Tmem144 (Transmembrane protein 144) in Mus musculus [Q8VEH0]

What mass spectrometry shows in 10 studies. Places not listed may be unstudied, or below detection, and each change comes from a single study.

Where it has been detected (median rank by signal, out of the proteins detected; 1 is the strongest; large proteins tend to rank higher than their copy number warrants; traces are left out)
kidney tubules — no. 3200 of 6100 (2 studies, 3100 to 3400)
BV-2 cells — no. 4100 of 7100 (2 studies, 3700 to 4600)
kidney — no. 3800 of 5900 (2 studies, 3600 to 4000)
microglia — no. 5500 of 8300 (2 studies, 4600 to 6500)

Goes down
LPS (24 h) vs untreated, in wild type cells — immortalized adult-derived mouse microglial (IMG) cells — 1.7× (n=3)
LPS (24 h) vs untreated, in Kdm5b knockout cells — immortalized adult-derived mouse microglial (IMG) cells — 1.9× (n=3)
LPS vs untreated, in ROSA control knockout cells — RAW264.7-Dox-Cas9 mouse macrophage cells with Cas9 induced by doxycycline — 1.6× (n=3)

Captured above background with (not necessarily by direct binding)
LysoTag lysosome IP vs mock IP, wild-type VPS35 — anti-HA pull-downs from immortalized mouse embryonic fibroblasts — quantified only in WT lysosome IP (n=6)
LysoTag lysosome IP vs mock IP, VPS35 D620N — anti-HA pull-downs from immortalized mouse embryonic fibroblasts — quantified only in D620N lysosome IP (n=6)
LysoTag lysosome IP vs mock IP — anti-HA pull-downs from homozygous VPS35 D620N knock-in mouse embryonic fibroblasts — quantified only in DMSO lysosome IP (n=6)